**Polar metabolites of Plasmodium falciparum 3D7-infected human erythrocyte cultures at 30 hours post-invasion**

Human red blood cells infected with the malaria parasite Plasmodium falciparum (strain 3D7) were grown in synchronised culture and extracted with cold acetonitrile at 30 hours after invasion, the metabolically active trophozoite stage. These cultures had received only the DMSO vehicle as controls for a drug study. The extract includes both host erythrocyte and parasite metabolites, measured by untargeted hydrophilic-interaction LC-MS in negative ion mode.

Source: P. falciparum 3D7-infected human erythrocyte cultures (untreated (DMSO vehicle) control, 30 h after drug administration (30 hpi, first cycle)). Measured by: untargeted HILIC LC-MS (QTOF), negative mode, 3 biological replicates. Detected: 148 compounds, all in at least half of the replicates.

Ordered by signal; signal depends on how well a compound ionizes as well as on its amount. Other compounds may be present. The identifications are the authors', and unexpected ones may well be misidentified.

Glutathione
ATP
Glutamic acid
Glutathione disulfide
Leucine
Glucose
ADP
Citric acid
Gluconic acid
Phosphoenolpyruvic acid
Isoleucine
Glutamine
Malic acid
Pro-Asp
Phenylalanine
3-Phosphoglyceric acid
Ornithine
GABA
Fructose 1-phosphate
Tyrosine
UDP-galactose
IMP
NAD+
Lactic acid
Pyroglutamic acid
Glycerol 3-phosphate
Aspartic acid
Glu-Glu
Carbamoylaspartic acid
UDP-N-acetylgalactosamine
Pantothenic acid
Arginine
Valine
AMP
Fructose 1,6-bisphosphate
Glu-D-Ala
Threonic acid
Proline
Lysine
Glucose 6-phosphate
Alanine
GTP
Succinic semialdehyde
Ribose 5-phosphate
NADP+
myo-Inositol
LPG 18:0
5-Aminolevulinic acid
2-Oxoglutaric acid
6-Phosphogluconic acid
Fructose 6-phosphate
CDP-ethanolamine
Ribose
Methionine
S-Adenosylhomocysteine
Sedoheptulose 7-phosphate
Phosphorylcholine
gamma-Glutamylleucine
N-Acetylglutamic acid
Orotidine
2-C-Methyl-D-erythritol 2,4-cyclodiphosphate
His-Leu-Asp
Sarcosine
myo-Inositol 3-phosphate
Dihydroxyacetone phosphate
S-Lactoylglutathione
S-Succinylglutathione
4'-Phosphopantothenic acid
His-Val-Asp-Asp
Fructose
N-Acetylaspartic acid
LPG
Deoxyribose 5-phosphate
Dihydroorotic acid
Galactose 6-phosphate
GDP-mannose
Gly-Glu-Tyr-Gly
Pro-Val-Asn-Phe
CTP
Acetyl-CoA
UDP
Methylthioinosine
dATP
UMP
Pro-Glu
O-Acetylserine
Coenzyme A
S-Methylglutathione
dTTP
Leu-Asp
Pipecolic acid
Fumaric acid
Pyridoxine
Threonine
Glu-Gly
Glyceraldehyde 3-phosphate
N-Acetylaspartylglutamic acid
Val-Leu-Ser-Pro-Ala
gamma-Glutamylcysteine
cAMP
FAD
Nicotinic acid mononucleotide
Pro-Val-Gln-Ala
Pro-Pro-Val-Gln-Ala-Ala
Phosphoethanolamine
cis-Aconitic acid
Pro-Glu-Glu
GDP
ADP-ribose
LPE 20:4
Pro-Val-Gln
Orotic acid
dCTP
Thr-Ser-Lys-Tyr
Pro-Pro-Val-Gln
Ala-Thr
4'-Phosphopantetheine
Thr-Asn-Val-Lys
Inosine
Riboflavin
Pro-Ser
Pro-Asn-Ala-Leu-Ser
Citrulline
Pro-His-Phe-Asp
Methionine sulfoxide
CMP
Gly-Gly-Glu-Ala-Leu
CDP
Pro-Trp-Thr-Gln
Gly-Pro-Glu
Val-Asp-Pro-Val-Asn-Phe
Val-Asp-Glu-Val-Gly
Glu-Lys-Gln
Val-His-Leu-Thr-Pro
Pro-Glu-Glu-Lys
Val-Leu-Ser-Pro-Ala-Asp
Thr-Pro-Asp-Ala-Val-Met
Pro-Ala-Val-His
Acetylphosphate
Farnesyl pyrophosphate
IDP
His-Val-Asp-Pro-Glu-Asn-Phe
FMN
GMP
LPE 18:3
dTDP
Pro-Glu-Asn-Phe
Val-His-Leu-Thr

Glutathione and ATP, both abundant in red blood cells, lead the list, followed by glycolytic intermediates and amino acids. Many short peptides are detected, consistent with the parasite's digestion of host haemoglobin. The culture contains uninfected erythrocytes as well as infected ones, so host metabolites weigh heavily in the ranking.